== Sac1 – Phosphatidylinositol-3-phosphatase SAC1, Drosophila melanogaster [Q9W0I6] ==

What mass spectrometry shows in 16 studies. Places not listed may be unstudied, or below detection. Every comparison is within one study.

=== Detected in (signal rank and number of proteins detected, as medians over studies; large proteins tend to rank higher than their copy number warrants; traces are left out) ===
• S2R+ cells [rank 1200 of 4200 (1 study)]
• head [rank 1200 of 4600 (4 studies, 630 to 1300)]
• testis [rank 1500 of 5700 (1 study)]
• midgut [rank 940 of 1900 (2 studies, 670 to 1200)]
• larva [rank 1600 of 5100 (2 studies)]
• prepupa [rank 2000 of 6900 (1 study)]
• whole body [rank 2200 of 4900 (2 studies, 1800 to 2600)]

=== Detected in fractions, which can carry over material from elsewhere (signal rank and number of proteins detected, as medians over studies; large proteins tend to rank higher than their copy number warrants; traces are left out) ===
• S2 cells, lipid droplets [rank 380 of 4100 (1 study)]
• L2-4 cells, final pellet [rank 780 of 3300 (1 study)]
• Kc167 cells, nucleus [rank 850 of 3600 (1 study)]
• L2-4 cells, membranes [rank 930 of 3900 (1 study)]

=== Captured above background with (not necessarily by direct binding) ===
• anti-FLAG pull-downs from Drosophila melanogaster OSCs expressing Shu-FLAG vs anti-FLAG pull-downs from Drosophila melanogaster OSCs expressing luciferase-FLAG; Shu-FLAG pull-down vs luciferase-FLAG pull-down: quantified only in Shu-FLAG (n=3)
• anti-GFP pull-downs from ovaries of transgenic Drosophila melanogaster flies; Hrp48-GFP pull-down vs GFP alone: quantified only in Hrp48 (n=3)